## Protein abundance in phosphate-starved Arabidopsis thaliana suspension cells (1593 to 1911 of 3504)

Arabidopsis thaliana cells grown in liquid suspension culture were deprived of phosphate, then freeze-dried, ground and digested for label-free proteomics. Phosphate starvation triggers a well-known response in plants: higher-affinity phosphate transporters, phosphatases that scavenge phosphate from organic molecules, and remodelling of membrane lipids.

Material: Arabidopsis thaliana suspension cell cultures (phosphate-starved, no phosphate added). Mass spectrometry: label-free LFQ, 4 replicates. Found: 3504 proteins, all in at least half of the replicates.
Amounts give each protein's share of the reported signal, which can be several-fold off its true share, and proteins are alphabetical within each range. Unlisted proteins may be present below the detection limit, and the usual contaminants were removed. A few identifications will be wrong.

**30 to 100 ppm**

| id | protein name |
| --- | --- |
| AAE13 | Malonate--CoA ligase |
| AARE | Acylamino-acid-releasing enzyme |
| ABCC4 | ABC transporter C family member 4 |
| ABCF1 | ABC transporter F family member 1 |
| ACA2 | Calcium-transporting ATPase 2, plasma membrane-type |
| ACC2 | Acetyl-CoA carboxylase 2 |
| ACP2 | Acyl carrier protein 2, chloroplastic |
| ACX3 | Acyl-coenzyme A oxidase 3, peroxisomal |
| AGD5 | ADP-ribosylation factor GTPase-activating protein AGD5 |
| AGD9 | Probable ADP-ribosylation factor GTPase-activating protein AGD9 |
| AKR4C10 | Aldo-keto reductase family 4 member C10 |
| AKR4C11 | Aldo-keto reductase family 4 member C11 |
| ALEU | Thiol protease aleurain |
| ALY4 | THO complex subunit 4D |
| AMC4 | Metacaspase-4 |
| APG3 | Peptide chain release factor APG3, chloroplastic |
| APT1 | Adenine phosphoribosyltransferase 1, chloroplastic |
| ASA1 | Anthranilate synthase alpha subunit 1, chloroplastic |
| ASA2 | Anthranilate synthase alpha subunit 2, chloroplastic |
| At1g03680 | Thioredoxin M1, chloroplastic |
| AT1G14710 | hydroxyproline-rich glycoprotein family protein |
| At1g19130 | RmlC-like jelly roll fold protein |
| At1g19880 | Regulator of chromosome condensation (RCC1) family protein |
| AT1G20220.1 | Alba DNA/RNA-binding protein |
| AT1G20225.1 | Thioredoxin superfamily protein |
| At1g23100 | GroES-like family protein |
| At1g26460 | Pentatricopeptide repeat-containing protein At1g26460, mitochondrial |
| At1g30680 | Twinkle homolog protein, chloroplastic/mitochondrial |
| At1g31760 | SWIB/MDM2 domain superfamily protein |
| AT1G34770.3 | melanoma-associated antigen G1-like protein |
| At1g41830 | SKU5-similar 6 |
| At1g43190 | Polypyrimidine tract-binding protein homolog 3 |
| At1g50920 | Nucleolar GTP-binding protein 1 |
| At1g54220 | Dihydrolipoyllysine-residue acetyltransferase component 3 of pyruvate dehydrogenase complex, mitochondrial |
| At1g55890 | Small ribosomal subunit protein mS78 (rPPR3a) |
| At1g56190 | Phosphoglycerate kinase 2, chloroplastic |
| At1g60070 | AP-1 complex subunit gamma-2 |
| At1g60080 | 3-5-exoribonuclease family protein |
| At1g60770 | Large ribosomal subunit protein mL101 (rPPR4) |
| At1g66530 | Arginine--tRNA ligase, cytoplasmic |
| At1g67280 | Probable lactoylglutathione lyase, chloroplastic |
| AT1G67350 | NADH-ubiquinone oxidoreductase |
| AT1G69510 | cAMP-regulated phosphoprotein 19-related protein |
| At1g71840 | transducin family protein / WD-40 repeat family protein |
| At1g79390 | centrosomal protein |
| At1g80930 | MIF4G domain-containing protein / MA3 domain-containing protein |
| At2g01190 | Octicosapeptide/Phox/Bem1p family protein |
| AT2G16460 | coiled-coil 90B-like protein (DUF1640) |
| AT2G16940 | Splicing factor%2C CC1-like protein |
| At2g18330 | AAA-type ATPase family protein |
| AT2G18720 | Translation elongation factor EF1A/initiation factor IF2gamma family protein |
| AT2G23890 | HAD-superfamily hydrolase%2C subfamily IG%2C 5-nucleotidase |
| At2g26230 | Uricase |
| AT2G31060 | elongation factor family protein |
| At2g31240 | Tetratricopeptide repeat (TPR)-like superfamily protein |
| At2g31490 | neuronal acetylcholine receptor subunit alpha-5 |
| At2g34970 | Trimeric LpxA-like enzyme |
| At2g35790 | transmembrane protein |
| AT2G35820 | ureidoglycolate hydrolase |
| At2g38610 | KH domain-containing protein At2g38610 |
| AT2G38840 | Guanylate-binding family protein |
| At2g44310 | Calcium-binding EF-hand family protein |
| AT2G47640 | Small nuclear ribonucleoprotein family protein |
| At3g06530 | Uncharacterized protein At3g06530 |
| At3g09350 | Fes1A |
| AT3G11070.1 | Outer membrane OMP85 family protein |
| AT3G13990 | dentin sialophosphoprotein%2C putative (DUF1296) |
| AT3G15180 | ARM repeat superfamily protein |
| AT3G18240 | Ribosomal protein S24/S35 |
| At3g20790 | NAD(P)-binding Rossmann-fold superfamily protein |
| AT3G22950.2 | ADP-ribosylation factor C1 |
| AT3G27570 | Sucrase/ferredoxin-like family protein |
| AT3G45190 | SIT4 phosphatase-associated family protein |
| AT3G54760 | dentin sialophosphoprotein-like protein |
| AT3G59650 | mitochondrial ribosomal protein L51/S25/CI-B8 family protein |
| AT3G62010 | metal ion-binding protein |
| At3g62790/At2g47690 | NADH dehydrogenase [ubiquinone] iron-sulfur protein 5-B |
| AT4G01040 | Glycosyl hydrolase superfamily protein |
| At4g02820 | Pentatricopeptide repeat-containing protein At4g02820, mitochondrial |
| AT4G10750.1 | Phosphoenolpyruvate carboxylase family protein |
| At4g12390 | pectin methylesterase inhibitor 1 |
| AT4G17720.1 | RNA-binding (RRM/RBD/RNP motifs) family protein |
| At4g18030 | Probable methyltransferase PMT14 |
| AT4G22720.2 | Actin-like ATPase superfamily protein |
| AT4G24270 | EMBRYO DEFECTIVE 140 |
| At4g25900 | Galactose mutarotase-like superfamily protein |
| At4g26870 | Aspartate--tRNA ligase 1, cytoplasmic |
| At4g26910 | Dihydrolipoyllysine-residue succinyltransferase component of 2-oxoglutarate dehydrogenase complex 2, mitochondrial |
| At4g29480 | Mitochondrial ATP synthase subunit G protein |
| AT4G30480.2 | Tetratricopeptide repeat (TPR)-like superfamily protein |
| At4g31790 | Probable diphthine methyl ester synthase |
| At4g31810 | Small ribosomal subunit protein mS47 |
| At4g32260 | ATPase%2C F0 complex%2C subunit B/B%2C bacterial/chloroplast |
| At4g33945 | ARM repeat superfamily protein |
| At4g34215 | Probable carbohydrate esterase At4g34215 |
| AT4G35360 | pantothenate kinase |
| At4g36680 | Small ribosomal subunit protein mL103 (rPPR7) |
| At5g02240 | Uncharacterized protein At5g02240 |
| AT5G05520.1 | Outer membrane OMP85 family protein |
| At5g05990 | Mitochondrial glycoprotein family protein |
| AT5G08060.1 | furry |
| AT5G08160 | serine/threonine protein kinase 3 |
| AT5G10330.8 | histidinol phosphate aminotransferase 1 |
| At5g18400 | Anamorsin homolog |
| At5g19680 | Protein phosphatase 1 regulatory inhibitor subunit PPP1R7 homolog |
| At5g19860 | transmembrane protein%2C putative (Protein of unknown function%2C DUF538) |
| AT5G20660 | Zn-dependent exopeptidases superfamily protein |
| AT5G21060 | Glyceraldehyde-3-phosphate dehydrogenase-like family protein |
| At5g27670 | Probable histone H2A.5 |
| At5g28840 | GDP-mannose 3,5-epimerase |
| At5g42850 | Thioredoxin-like protein Clot |
| At5g45160 | Protein ROOT HAIR DEFECTIVE 3 homolog 2 |
| AT5G46020.1 | 28 kDa heat/acid-stable phosphoprotein-like protein |
| AT5G50680 | SUMO activating enzyme 1B |
| AT5G54750 | Transport protein particle (TRAPP) component |
| At5g61970 | signal recognition particle-related / SRP-like protein |
| At5g64270 | splicing factor |
| At5g64430 | Octicosapeptide/Phox/Bem1p family protein |
| ATO | Splicing factor SF3a60 homolog |
| ATS1 | Glycerol-3-phosphate acyltransferase, chloroplastic |
| BAG4 | BAG family molecular chaperone regulator 4 |
| BIG3 | Brefeldin A-inhibited guanine nucleotide-exchange protein 3 |
| CALS9 | Callose synthase 9 |
| CAR8 | Protein C2-DOMAIN ABA-RELATED 8 |
| CBP20 | Nuclear cap-binding protein subunit 2 |
| CBR1 | NADH--cytochrome b5 reductase 1 |
| CCOAOMT1 | Caffeoyl-CoA O-methyltransferase 1 |
| CDKB1-1 | Cyclin-dependent kinase B1-1 |
| CHI-B | Basic endochitinase B |
| CHR17 | ISWI chromatin-remodeling complex ATPase CHR17 |
| CINV1 | Alkaline/neutral invertase CINV1 |
| CLC2 | Clathrin light chain 2 |
| CLMP1 | Protein CLMP1 |
| CLPR3 | ATP-dependent Clp protease proteolytic subunit-related protein 3, chloroplastic |
| CLPT2 | ATP-dependent Clp protease ATP-binding subunit CLPT2, chloroplastic |
| CML24 | Calcium-binding protein CML24 |
| COG7 | Conserved oligomeric Golgi complex subunit 7 |
| COX2 | Cytochrome c oxidase subunit 2 |
| COX5B-2 | Cytochrome c oxidase subunit 5b-2, mitochondrial |
| CPK11 | Calcium-dependent protein kinase 11 |
| CPK21 | Calcium-dependent protein kinase 21 |
| CRWN1 | Protein CROWDED NUCLEI 1 |
| CRWN4/BCAT5 | Protein CROWDED NUCLEI 4 |
| CSE | Caffeoylshikimate esterase |
| CSN2 | COP9 signalosome complex subunit 2 |
| CSN5A | COP9 signalosome complex subunit 5a |
| CSP4 | Cold shock domain-containing protein 4 |
| CYCLASE2 | Cyclase-like protein 2 |
| CYP21-4 | Peptidyl-prolyl cis-trans isomerase CYP21-4 |
| CYP71 | Peptidyl-prolyl cis-trans isomerase CYP71 |
| DAAT | D-amino-acid transaminase, chloroplastic |
| DCP5 | Protein decapping 5 |
| DEK3 | DEK domain-containing chromatin-associated protein 3 |
| DHDPS2 | 4-hydroxy-tetrahydrodipicolinate synthase 2, chloroplastic |
| DIM | Delta(24)-sterol reductase |
| DIR20 | Dirigent protein 20 |
| DSK2A | Ubiquitin domain-containing protein DSK2a |
| ECI2 | Enoyl-CoA delta isomerase 2, peroxisomal |
| ECR | Very-long-chain enoyl-CoA reductase |
| EHD2 | EH domain-containing protein 2 |
| EMB514 | Protein EMBRYO DEFECTIVE 514 |
| ENODL15 | Early nodulin-like protein 15 |
| ERD10 | Dehydrin ERD10 |
| EXL4 | Protein EXORDIUM-like 4 |
| EXPB3 | Expansin-B3 |
| FEY | Dehydrogenase/reductase SDR family member FEY |
| FLA1 | Fasciclin-like arabinogalactan protein 1 |
| FOLD1 | Bifunctional protein FolD 1, mitochondrial |
| FPS2 | Farnesyl pyrophosphate synthase 2 |
| FREE1 | Protein FREE1 |
| FTSZ1 | Cell division protein FtsZ homolog 1, chloroplastic |
| FUC1 | Alpha-L-fucosidase 1 |
| G6PD6 | Glucose-6-phosphate 1-dehydrogenase 6, cytoplasmic |
| GAUT7 | Probable galacturonosyltransferase 7 |
| GAUT8 | Galacturonosyltransferase 8 |
| GLCNAC1PUT1 | UDP-N-acetylglucosamine diphosphorylase 1 |
| GLO5 | Glycolate oxidase 3 |
| GLX2-2 | Hydroxyacylglutathione hydrolase cytoplasmic |
| GLY3 | Persulfide dioxygenase ETHE1 homolog, mitochondrial |
| GLYK | D-glycerate 3-kinase, chloroplastic |
| GNTI | Alpha-1,3-mannosyl-glycoprotein 2-beta-N-acetylglucosaminyltransferase |
| GRF5 | 14-3-3-like protein GF14 upsilon |
| GRF9 | 14-3-3-like protein GF14 mu |
| GRXC4 | Glutaredoxin-C4 |
| GRXS14 | Monothiol glutaredoxin-S14, chloroplastic |
| GRXS16 | Bifunctional monothiol glutaredoxin-S16, chloroplastic |
| GSTT1 | Glutathione S-transferase T1 |
| GSTU24 | Glutathione S-transferase U24 |
| GYRBM | DNA gyrase subunit B, mitochondrial |
| HAG3 | Elongator complex protein 3 |
| HCC1 | Protein SCO1 homolog 1, mitochondrial |
| HDG6 | Homeobox-leucine zipper protein HDG6 |
| HEN2 | DExH-box ATP-dependent RNA helicase DExH10 |
| HGO | Homogentisate 1,2-dioxygenase |
| HMGS | Hydroxymethylglutaryl-CoA synthase |
| HO1 | Heme oxygenase 1, chloroplastic |
| HOL1 | Thiocyanate methyltransferase 1 |
| HPR2 | Glyoxylate/hydroxypyruvate reductase A HPR2 |
| HSP70-15 | Heat shock 70 kDa protein 15 |
| ILA | Protein ILITYHIA |
| IPK2b | Inositol polyphosphate multikinase beta |
| ITPK1 | Inositol-tetrakisphosphate 1-kinase 1 |
| JAL17 | Jacalin-related lectin 17 |
| KAS2 | 3-oxoacyl-[acyl-carrier-protein] synthase II, chloroplastic |
| KING1 | SNF1-related protein kinase regulatory subunit gamma-1 |
| LARP1A | La-related protein 1A |
| LIF2 | Heterogeneous nuclear ribonucleoprotein Q |
| LPR2 | Multicopper oxidase LPR2 |
| LSM3B/LSM3A | Sm-like protein LSM3B |
| LSM4 | Sm-like protein LSM4 |
| MAP1A | Methionine aminopeptidase 1A |
| MET4/MET2 | DNA (cytosine-5)-methyltransferase 4 |
| MFDX2 | Adrenodoxin-like protein 2, mitochondrial |
| MIK2 | MDIS1-interacting receptor like kinase 2 |
| MO2 | Monooxygenase 2 |
| MOCS3 | Adenylyltransferase and sulfurtransferase MOCS3 |
| MPC4 | Mitochondrial pyruvate carrier 4 |
| MSI1 | Histone-binding protein MSI1 |
| MSL1 | Mechanosensitive ion channel protein 1, mitochondrial |
| MSSP2 | Monosaccharide-sensing protein 2 |
| NCL | Sodium/calcium exchanger NCL |
| NFYC9/NFYC3 | Nuclear transcription factor Y subunit C-9 |
| NIC1 | Nicotinamidase 1 |
| NIFU4 | NifU-like protein 4, mitochondrial |
| NIFU5 | NifU-like protein 5, mitochondrial |
| NTF2B | Nuclear transport factor 2B |
| NUP50A | Nuclear pore complex protein NUP50A |
| NUP93A | Nuclear pore complex protein NUP93A |
| OEP24A | Outer envelope pore protein 24A, chloroplastic |
| OEP80 | Outer envelope protein 80, chloroplastic |
| ORP3B/ORP3A | Oxysterol-binding protein-related protein 3B |
| OVA6 | Proline--tRNA ligase, chloroplastic/mitochondrial |
| PAP8 | Probable plastid-lipid-associated protein 8, chloroplastic |
| PATL6 | Patellin-6 |
| PBC1/PBC2 | Proteasome subunit beta type-3-A |
| PCAP2 | Plasma membrane-associated cation-binding protein 2 |
| PDS | 15-cis-phytoene desaturase, chloroplastic/chromoplastic |
| PDS5A | Sister chromatid cohesion protein PDS5 homolog A |
| PER30 | Peroxidase 30 |
| PERK1 | Proline-rich receptor-like protein kinase PERK1 |
| PEX11E | Peroxisomal membrane protein 11E |
| PHS2 | Alpha-glucan phosphorylase 2, cytosolic |
| PHT1-6 | Probable inorganic phosphate transporter 1-6 |
| PIMT1 | Protein-L-isoaspartate O-methyltransferase 1 |
| PIRL9 | Plant intracellular Ras-group-related LRR protein 9 |
| PLC2 | Phosphoinositide phospholipase C 2 |
| PMRT15 | Protein arginine N-methyltransferase 1.5 |
| PRF3/PRF5 | Profilin-3 |
| PRMT14 | Probable histone-arginine methyltransferase 1.4 |
| PRMT3 | Probable protein arginine N-methyltransferase 3 |
| PRP19A | Pre-mRNA-processing factor 19 homolog 1 |
| PRXIIC/PRXIID | Peroxiredoxin-2C |
| PRXQ | Peroxiredoxin Q, chloroplastic |
| PUR2 | Phosphoribosylamine--glycine ligase, chloroplastic |
| RABA1A | Ras-related protein RABA1a |
| RABA1D | Ras-related protein RABA1d |
| RABB1B | Ras-related protein RABB1b |
| RABD1 | Ras-related protein RABD1 |
| RABF1 | Ras-related protein RABF1 |
| RACK1C | Small ribosomal subunit protein RACK1x |
| RAD23B | Ubiquitin receptor RAD23b |
| RAD52-1 | DNA repair RAD52-like protein 1, mitochondrial |
| RBP47B | Polyadenylate-binding protein RBP47B |
| RER3 | Protein RETICULATA-RELATED 3, chloroplastic |
| RFC1 | Replication factor C subunit 1 |
| RFC3 | Replication factor C subunit 3 |
| RH16 | DEAD-box ATP-dependent RNA helicase 16 |
| RHM1 | Trifunctional UDP-glucose 4,6-dehydratase/UDP-4-keto-6-deoxy-D-glucose 3,5-epimerase/UDP-4-keto-L-rhamnose-reductase RHM1 |
| RPL10AA/RPL10AC | Large ribosomal subunit protein uL1z |
| RPL13AD | Large ribosomal subunit protein uL13w |
| RPL18B | Large ribosomal subunit protein eL18y |
| RPL19B | Large ribosomal subunit protein eL19z |
| RPL38A | Large ribosomal subunit protein eL38z/eL38y |
| RPL3B | Large ribosomal subunit protein uL3m |
| RPL7AA | Large ribosomal subunit protein eL8z |
| RPN1B | 26S proteasome non-ATPase regulatory subunit 2 homolog B |
| RPN9B | 26S proteasome non-ATPase regulatory subunit 13 homolog B |
| RPP2C | Large ribosomal subunit protein P2x |
| RPP3B | Large ribosomal subunit protein P3y |
| RPS10B | Small ribosomal subunit protein eS10y |
| RPS3B | Small ribosomal subunit protein uS3y |
| RRP41 | Exosome complex component RRP41 homolog |
| RTNLB4 | Reticulon-like protein B4 |
| RZ1A | Glycine-rich RNA-binding protein RZ1A |
| RZ1C | Glycine-rich RNA-binding protein RZ1C |
| S-ACP-DES5 | Stearoyl-[acyl-carrier-protein] 9-desaturase 5, chloroplastic |
| SAC7 | Phosphoinositide phosphatase SAC7 |
| SBE2.1 | 1,4-alpha-glucan-branching enzyme 2-1, chloroplastic/amyloplastic |
| SBT1.8 | Subtilisin-like protease SBT1.8 |
| SCAMP3 | Secretory carrier-associated membrane protein 3 |
| SCPL20 | Serine carboxypeptidase-like 20 |
| SDC | Serine decarboxylase |
| SEC13A | Protein transport protein SEC13 homolog A |
| SEC15B | Exocyst complex component SEC15B |
| SEC221 | 25.3 kDa vesicle transport protein SEC22-1 |
| SEC23B | Protein transport protein SEC23 B |
| SGT1A | Protein SGT1 homolog A |
| SKIP | SNW/SKI-interacting protein |
| SNX1 | Sorting nexin 1 |
| SQS1 | Squalene synthase 1 |
| SSL10 | Protein STRICTOSIDINE SYNTHASE-LIKE 10 |
| STP1 | Sugar transport protein 1 |
| SYP132 | Syntaxin-132 |
| TDX | TPR repeat-containing thioredoxin TDX |
| TIM50 | Mitochondrial import inner membrane translocase subunit TIM50 |
| TIP41L | TIP41-like protein |
| TOM9-2 | Mitochondrial import receptor subunit TOM9-2 |
| TUBG2/TUBG1 | Tubulin gamma-2 chain |
| UBC13/UBC7 | Ubiquitin-conjugating enzyme E2 13 |
| UBC27 | Ubiquitin-conjugating enzyme E2 27 |
| UBP12 | Ubiquitin C-terminal hydrolase 12 |
| UGT87A2 | UDP-glycosyltransferase 87A2 |
| UPF2 | Regulator of nonsense transcripts UPF2 |
| VCR | Varicose-related protein |
| VDAC4 | Mitochondrial outer membrane protein porin 4 |
| VHA-a1 | V-type proton ATPase subunit a1 |
| VIK | Serine/threonine-protein kinase VIK |
| VLN2 | Villin-2 |
| YAO | U3 snoRNP-associated protein-like YAO |